== Prss8 Prostasin, Mus musculus ==

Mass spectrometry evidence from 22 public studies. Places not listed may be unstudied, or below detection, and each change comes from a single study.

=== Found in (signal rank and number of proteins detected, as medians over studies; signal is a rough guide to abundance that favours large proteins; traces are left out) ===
- urine [#67 of 580 (7 studies, 29 to 380)]
- seminal vesicle fluid [#160 of 530 (2 studies, 77 to 250)]
- bronchoalveolar lavage fluid [#470 of 1900 (2 studies, 220 to 720)]
- saliva [#990 of 2700 (1 study)]
- pancreatic epithelial cells [#2900 of 5400 (1 study)]
- kidney [#3500 of 6700 (4 studies, 3300 to 3700)]
- paw skin [#4300 of 6900 (2 studies, 3800 to 4900)]
- pancreas [#4700 of 7400 (2 studies, 4100 to 5300)]

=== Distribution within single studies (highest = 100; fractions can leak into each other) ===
- fractions of 4T1 cells: motile vesicles 100, 2800 g pellet 46, large extracellular vesicles 25, small extracellular vesicles 16, down to blebbisomes 6

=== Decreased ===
- tear fluid of C57BL/6 mice | female vs male, in young mice | 2.1x (n=9)
- tear fluid of C57BL/6 mice | female vs male, in aged mice | 1.8x (n=9)

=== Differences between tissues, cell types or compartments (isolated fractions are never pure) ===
- extracellular vesicles from mouse 4T1 breast cancer cells | MoVes vs small EVs | 6.7x higher (n=3)
- extracellular vesicles from mouse 4T1 breast cancer cells | MoVes vs large EVs | 3.5x higher (n=3)